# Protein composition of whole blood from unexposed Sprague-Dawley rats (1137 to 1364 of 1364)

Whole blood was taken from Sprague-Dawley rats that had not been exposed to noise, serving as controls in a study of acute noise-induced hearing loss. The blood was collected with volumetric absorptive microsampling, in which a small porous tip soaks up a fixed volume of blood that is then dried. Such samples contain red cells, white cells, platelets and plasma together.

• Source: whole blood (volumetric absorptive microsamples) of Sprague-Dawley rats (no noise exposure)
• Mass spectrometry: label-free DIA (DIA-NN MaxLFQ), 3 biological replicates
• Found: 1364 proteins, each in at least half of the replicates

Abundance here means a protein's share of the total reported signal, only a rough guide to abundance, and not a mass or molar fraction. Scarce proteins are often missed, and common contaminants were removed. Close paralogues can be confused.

Rab2a (Ras-related protein Rab-2A): 9.2 ppm; Eif3i (Eukaryotic translation initiation factor 3 subunit I): 9.1 ppm; Babam2 (BRISC and BRCA1-A complex member 2): 9.1 ppm; Rab3gap2 (Rab3 GTPase-activating protein non-catalytic subunit): 9 ppm; Ago2 (Protein argonaute-2): 9 ppm; Ssna1 (SS nuclear autoantigen 1): 8.8 ppm; Hnrnpf (Heterogeneous nuclear ribonucleoprotein F): 8.8 ppm; Emc7 (Endoplasmic reticulum membrane protein complex subunit 7): 8.8 ppm; Shmt1 (Serine hydroxymethyltransferase): 8.7 ppm; Wars1 (Tryptophan--tRNA ligase, cytoplasmic): 8.7 ppm; Timm50 (Mitochondrial import inner membrane translocase subunit TIM50): 8.7 ppm; Gdi2 (Rab GDP dissociation inhibitor beta): 8.7 ppm; Mtx2 (Metaxin-2): 8.7 ppm; Ndufv3 (NADH:ubiquinone oxidoreductase subunit V3): 8.7 ppm; Glrx5 (Glutaredoxin-related protein 5, mitochondrial): 8.7 ppm; Aimp1 (Aminoacyl tRNA synthetase complex-interacting multifunctional protein 1): 8.6 ppm; Srp72 (Signal recognition particle subunit SRP72): 8.6 ppm; Ncf1 (Neutrophil cytosolic factor 1): 8.6 ppm; Sbf1 (SET binding factor 1): 8.5 ppm.
Ube2j1 (Ubiquitin-conjugating enzyme E2, J1): 8.5 ppm; Pi4k2b (Phosphatidylinositol 4-kinase type 2-beta): 8.4 ppm; Bpnt2 (Golgi-resident adenosine 3',5'-bisphosphate 3'-phosphatase): 8.4 ppm; Tnik (non-specific serine/threonine protein kinase): 8.4 ppm, detected in 2 of 3; Pcmt1 (Protein-L-isoaspartate(D-aspartate) O-methyltransferase): 8.4 ppm; Pcyox1 (Prenylcysteine oxidase 1): 8.3 ppm; Icam2 (Intercellular adhesion molecule 2): 8.3 ppm; Pdlim1 (PDZ and LIM domain protein 1): 8.3 ppm; Ywhag (14-3-3 protein gamma): 8.3 ppm, detected in 2 of 3; Plp1 (Myelin proteolipid protein): 8.2 ppm; Slc12a6 (Solute carrier family 12, member 6): 8.2 ppm; Acadl (Long-chain specific acyl-CoA dehydrogenase, mitochondrial): 8.2 ppm; Psme2 (Proteasome activator complex subunit 2): 8 ppm; Paics (Bifunctional phosphoribosylaminoimidazole carboxylase/phosphoribosylaminoimidazole succinocarboxamide synthetase): 8 ppm; Bag6 (Large proline-rich protein BAG6): 8 ppm; Il1rap (Interleukin-1 receptor accessory protein): 7.9 ppm; Clic1 (Chloride intracellular channel protein 1): 7.9 ppm; Eprs1 (Bifunctional glutamate/proline--tRNA ligase): 7.9 ppm; Pdap1 (28 kDa heat- and acid-stable phosphoprotein): 7.8 ppm.
Tagln2 (Transgelin-2): 7.7 ppm; Yipf5 (Protein YIPF5): 7.7 ppm; Lgals9 (Galectin-9): 7.6 ppm; Tpd52l2 (Tumor protein D54): 7.6 ppm; Fhl1 (Four and a half LIM domains protein 1): 7.6 ppm, detected in 2 of 3; Skp1 (S-phase kinase-associated protein 1): 7.6 ppm; Ndufv1 (NADH dehydrogenase [ubiquinone] flavoprotein 1, mitochondrial): 7.6 ppm; Alas2 (5-aminolevulinate synthase, erythroid-specific, mitochondrial): 7.6 ppm; Glud1 (Glutamate dehydrogenase 1, mitochondrial): 7.6 ppm; Exoc4 (Exocyst complex component 4): 7.5 ppm; Luc7l2 (RNA-binding protein Luc7-like): 7.4 ppm; Tor1aip1 (Torsin-1A-interacting protein 1): 7.3 ppm; Lta4h (Leukotriene A-4 hydrolase): 7.3 ppm; Eif3d (Eukaryotic translation initiation factor 3 subunit D): 7.3 ppm; Ccdc47 (PAT complex subunit CCDC47): 7.2 ppm; Smpd2 (Sphingomyelin phosphodiesterase 2): 7.2 ppm; Tmem167a (Protein kish): 7.2 ppm; Slc25a11 (Mitochondrial 2-oxoglutarate/malate carrier protein): 7.2 ppm; Ppp6r3 (Protein phosphatase 6, regulatory subunit 3): 7.2 ppm.
Cmpk1 (UMP-CMP kinase): 7.2 ppm; Armc6 (Armadillo repeat containing 6): 7.1 ppm; Apmap (Adipocyte plasma membrane-associated protein): 7.1 ppm; Plcg2 (1-phosphatidylinositol 4,5-bisphosphate phosphodiesterase gamma-2): 7.1 ppm, detected in 2 of 3; Etfa (Electron transfer flavoprotein subunit alpha, mitochondrial): 7 ppm; Gcsam (Germinal center-associated, signaling and motility): 7 ppm; Serpina10 (Protein Z-dependent protease inhibitor): 7 ppm; Prg2 (Bone marrow proteoglycan): 7 ppm, detected in 2 of 3; Agfg2 (ArfGAP with FG repeats 2): 6.9 ppm, detected in 2 of 3; Cfp (Complement factor properdin): 6.9 ppm; Cops8 (COP9 signalosome complex subunit 8): 6.9 ppm; Rnpep (Aminopeptidase B): 6.9 ppm; Gdpd2 (Glycerophosphodiester phosphodiesterase domain containing 2): 6.9 ppm; Igfals (Insulin-like growth factor-binding protein complex acid labile subunit): 6.8 ppm; Rdh11 (NADP-retinol dehydrogenase): 6.8 ppm; Vti1a (Vesicle transport through interaction with t-SNAREs homolog 1A): 6.8 ppm; P20762 (Ig gamma-2C chain C region): 6.8 ppm, detected in 2 of 3; ENSRNOG00000066380 (Ig-like domain-containing protein): 6.8 ppm, detected in 2 of 3; Ptpa (Serine/threonine-protein phosphatase 2A activator): 6.7 ppm.
C6 (Complement component C6): 6.7 ppm; Lancl2 (LanC-like protein 2): 6.7 ppm; Wwp2 (E3 ubiquitin-protein ligase): 6.6 ppm; Pear1 (Platelet endothelial aggregation receptor 1): 6.6 ppm; Fam120a (Family with sequence similarity 120 member A): 6.6 ppm; Eef1g (Elongation factor 1-gamma): 6.6 ppm; Rps29 (Small ribosomal subunit protein uS14): 6.5 ppm; Bola2: 6.4 ppm; Npepps (Aminopeptidase): 6.4 ppm; Fabp5 (Fatty acid-binding protein 5): 6.4 ppm; Myo5a (Unconventional myosin-Va): 6.4 ppm; Ndufs8 (NADH dehydrogenase [ubiquinone] iron-sulfur protein 8, mitochondrial): 6.3 ppm; Fyco1 (FYVE and coiled-coil domain-containing protein 1): 6.3 ppm; Thbs4 (Thrombospondin-4): 6.3 ppm, detected in 2 of 3; Got2 (Aspartate aminotransferase, mitochondrial): 6.3 ppm, detected in 2 of 3; Ppid (Peptidyl-prolyl cis-trans isomerase D): 6.2 ppm; Kcmf1 (E3 ubiquitin-protein ligase KCMF1): 6.2 ppm; Tor4a (Torsin-4A): 6.2 ppm; Gstm1 (Glutathione S-transferase Mu 1): 6.1 ppm, detected in 2 of 3.
Fgfr1op2 (FGFR1 oncogene partner 2 homolog): 6 ppm; Itpkb (Inositol-trisphosphate 3-kinase B): 6 ppm; Dgkh (Diacylglycerol kinase): 6 ppm; Trim25 (E3 ubiquitin/ISG15 ligase TRIM25): 6 ppm, detected in 2 of 3; Nmnat3 (Nicotinamide-nucleotide adenylyltransferase): 5.9 ppm; Fbxo7 (F-box only protein 7): 5.9 ppm; Pde12 (2',5'-phosphodiesterase 12): 5.8 ppm; Rplp0 (Large ribosomal subunit protein uL10): 5.7 ppm; Eif5 (Eukaryotic translation initiation factor 5): 5.7 ppm; Apool: 5.6 ppm; Psmd8 (26S proteasome non-ATPase regulatory subunit 8): 5.6 ppm, detected in 2 of 3; Ap3b1 (AP-3 complex subunit beta): 5.5 ppm; Lrrc8d (Volume-regulated anion channel subunit LRRC8D): 5.5 ppm; Vti1b (Vesicle transport through interaction with t-SNAREs homolog 1B): 5.5 ppm; Fut8 (Alpha-(1,6)-fucosyltransferase): 5.4 ppm; Sec14l2 (SEC14-like protein 2): 5.3 ppm; Usp14 (Ubiquitin carboxyl-terminal hydrolase): 5.3 ppm; Tkfc (Triokinase/FMN cyclase): 5.3 ppm; Cnnm4 (Metal transporter CNNM4): 5.2 ppm.
Lrrc47 (Leucine rich repeat containing 47): 5.2 ppm, detected in 2 of 3; Golgb1 (Golgin B1): 5.2 ppm; Mettl13 (eEF1A lysine and N-terminal methyltransferase): 5.2 ppm; Afg3l2 (AFG3 like matrix AAA peptidase subunit 2): 5.2 ppm; Asap1 (Arf-GAP with SH3 domain, ANK repeat and PH domain-containing protein 1): 5.2 ppm, detected in 2 of 3; Ckap4 (Cytoskeleton-associated protein 4): 5.1 ppm; Tmco1 (Calcium load-activated calcium channel): 5.1 ppm; Arhgap23 (Rho GTPase activating protein 23): 5 ppm; Them6 (Protein THEM6): 4.9 ppm; Etfb (Electron transfer flavoprotein subunit beta): 4.9 ppm; Pelo (Protein pelota homolog): 4.9 ppm; Cyfip2 (Cytoplasmic FMR1-interacting protein): 4.9 ppm; Arhgef12 (Rho guanine nucleotide exchange factor 12): 4.8 ppm; Mapre2 (Microtubule-associated protein RP/EB family member 2): 4.8 ppm; Dock8 (Dedicator of cytokinesis 8): 4.8 ppm; Lrrc57 (Leucine-rich repeat-containing protein 57): 4.7 ppm; Atad3a (ATPase family AAA domain-containing protein 3A): 4.6 ppm; Dctn1 (Dynactin subunit 1): 4.6 ppm; Rock2 (Rho-associated protein kinase): 4.6 ppm.
Ktn1 (Kinectin 1): 4.5 ppm; Dazap1 (DAZ associated protein 1): 4.4 ppm; Dapk2 (Death-associated protein kinase 2): 4.4 ppm; Ipo9 (Importin 9): 4.4 ppm; Cep170 (Centrosomal protein 170): 4.4 ppm; Osbp (Oxysterol-binding protein): 4.4 ppm, detected in 2 of 3; Gatm (Glycine amidinotransferase, mitochondrial): 4.3 ppm; Arhgef37 (Rho guanine nucleotide exchange factor 37): 4.3 ppm; Cttn (Src substrate cortactin): 4.3 ppm, detected in 2 of 3; Grk6 (G protein-coupled receptor kinase 6): 4.3 ppm; Ptpn7 (Tyrosine-protein phosphatase non-receptor type 7): 4.2 ppm, detected in 2 of 3; Ndufa5 (NADH dehydrogenase [ubiquinone] 1 alpha subcomplex subunit 5): 4.2 ppm; Stt3b (Dolichyl-diphosphooligosaccharide--protein glycosyltransferase subunit STT3B): 4.2 ppm; Kctd12 (Potassium channel tetramerization domain containing 12): 4.2 ppm; Iqgap1: 4.2 ppm, detected in 2 of 3; Pdha1 (Pyruvate dehydrogenase E1 component subunit alpha, somatic form, mitochondrial): 4.2 ppm, detected in 2 of 3; Lonp1 (Lon protease homolog, mitochondrial): 4.1 ppm; Por (NADPH--cytochrome P450 reductase): 4.1 ppm, detected in 2 of 3; Prpsap2 (Phosphoribosyl pyrophosphate synthase-associated protein 2): 4 ppm.
Copa (Coatomer subunit alpha): 4 ppm; Cxcr4 (C-X-C chemokine receptor type 4): 4 ppm; Hsd17b10 (3-hydroxyacyl-CoA dehydrogenase type-2): 3.9 ppm; Prdx5 (Peroxiredoxin-5, mitochondrial): 3.9 ppm; Spats2 (Spermatogenesis associated, serine-rich 2): 3.9 ppm; Clptm1 (CLPTM1 regulator of GABA type A receptor forward trafficking): 3.8 ppm; Cr2 (Complement component receptor 1-like protein): 3.8 ppm; Snrpd3 (Small nuclear ribonucleoprotein Sm D3): 3.8 ppm; Zzef1 (Zinc finger ZZ-type and EF-hand domain containing 1): 3.8 ppm; Atp11a (Phospholipid-transporting ATPase): 3.7 ppm; Ero1a (ERO1-like protein alpha): 3.7 ppm; Atp6v1a (V-type proton ATPase catalytic subunit A): 3.7 ppm; Ppp2r5d (Serine/threonine-protein phosphatase 2A 56 kDa regulatory subunit): 3.6 ppm; Abcd3 (ATP-binding cassette sub-family D member 3): 3.6 ppm; Htra1 (Serine protease HTRA1): 3.6 ppm; Ndufab1 (Acyl carrier protein): 3.6 ppm; Hectd3 (E3 ubiquitin-protein ligase HECTD3): 3.4 ppm; Eif3j (Eukaryotic translation initiation factor 3 subunit J): 3.4 ppm; Faf2 (FAS-associated factor 2): 3.3 ppm.
Cnot1 (CCR4-NOT transcription complex subunit 1): 3.3 ppm; Itpr1 (Inositol 1,4,5-trisphosphate-gated calcium channel ITPR1): 3.3 ppm; Golga2 (Golgin subfamily A member 2): 3.2 ppm; Fnbp1l (Formin-binding protein 1-like): 3.1 ppm; Txndc5 (protein disulfide-isomerase): 3.1 ppm; Lnpep (Leucyl-cystinyl aminopeptidase): 3.1 ppm; Tbc1d15 (TBC1 domain family, member 15): 3.1 ppm; Proz (Vitamin K-dependent protein Z): 3.1 ppm; Nbeal2 (Neurobeachin-like 2): 3 ppm; Parvb (Parvin, beta): 3 ppm, detected in 2 of 3; Hnrnpm (Heterogeneous nuclear ribonucleoprotein M): 3 ppm; Mospd2 (Motile sperm domain-containing protein 2): 3 ppm; Ube3c (Ubiquitin-protein ligase E3C): 3 ppm, detected in 2 of 3; Bcl2l1 (Bcl-2-like protein 1): 2.9 ppm; Alg2 (Alpha-1,3/1,6-mannosyltransferase ALG2): 2.9 ppm; Kif15 (Kinesin-like protein KIF15): 2.9 ppm; Psmd11 (26S proteasome non-ATPase regulatory subunit 11): 2.8 ppm; Mmp19 (Matrix metalloproteinase-19): 2.8 ppm; Kpna4 (Karyopherin subunit alpha 4): 2.8 ppm.
Ptpn12 (Tyrosine-protein phosphatase non-receptor type 12): 2.7 ppm; Psma7 (Proteasome subunit alpha type): 2.6 ppm; Smad9/Smad2/Smad3 (Mothers against decapentaplegic homolog 9): 2.5 ppm, detected in 2 of 3; Panx1 (Pannexin-1): 2.3 ppm; Fryl (FRY like transcription coactivator): 2.3 ppm; Pabpc4 (Polyadenylate-binding protein): 2.3 ppm, detected in 2 of 3; Glrx (Glutaredoxin-1): 2.3 ppm; Card6 (Caspase recruitment domain family, member 6): 2.3 ppm; Flii (FLII, actin remodeling protein): 2.2 ppm; Acadm (Medium-chain specific acyl-CoA dehydrogenase, mitochondrial): 2.2 ppm; Shroom4 (Shroom family member 4): 2.1 ppm; Naprt (Nicotinate phosphoribosyltransferase): 2.1 ppm, detected in 2 of 3; Prkar2b (cAMP-dependent protein kinase type II-beta regulatory subunit): 2.1 ppm, detected in 2 of 3; Nucb2 (Nucleobindin-2): 2.1 ppm; Arhgef7 (Rho guanine nucleotide exchange factor 7): 2 ppm; Actn4 (Alpha-actinin-4): 1.9 ppm, detected in 2 of 3; Hmbs (Porphobilinogen deaminase): 1.9 ppm; Lcp1 (Lymphocyte cytosolic protein 1): 1.9 ppm; Cdv3 (Protein CDV3 homolog): 1.9 ppm.
Nedd4 (E3 ubiquitin-protein ligase NEDD4): 1.9 ppm; Ifi47: 1.9 ppm; Rps2-ps42 (Small ribosomal subunit protein uS5): 1.8 ppm, detected in 2 of 3; Dnm1l (Dynamin-1-like protein): 1.7 ppm; Ptbp1 (Polypyrimidine tract-binding protein 1): 1.7 ppm; Ppp1cc (Serine/threonine-protein phosphatase PP1-gamma catalytic subunit): 1.6 ppm, detected in 2 of 3; Ksr1 (Kinase suppressor of ras 1): 1.5 ppm; Rftn1 (Raftlin lipid raft linker 1): 1.3 ppm, detected in 2 of 3; Igbp1 (Immunoglobulin-binding protein 1): 1.3 ppm, detected in 2 of 3; Slc4a2 (Anion exchange protein 2): 1.3 ppm, detected in 2 of 3; Ecpas (Ecm29 proteasome adaptor and scaffold): 1.3 ppm; Htt (Huntingtin): 1.3 ppm, detected in 2 of 3; Vps4a (Vacuolar protein sorting-associated protein 4A): 1.2 ppm, detected in 2 of 3; Tom1 (Target of myb1 membrane trafficking protein): 1.1 ppm; Stx16 (Syntaxin 16): 0.93 ppm; Gmppa (Mannose-1-phosphate guanylyltransferase regulatory subunit alpha): 0.89 ppm; Pafah1b2 (Platelet-activating factor acetylhydrolase IB subunit alpha2): 0.88 ppm; Golt1b (Golgi transport 1B): 0.8 ppm; Evl (Ena/VASP-like protein): 0.73 ppm, detected in 2 of 3.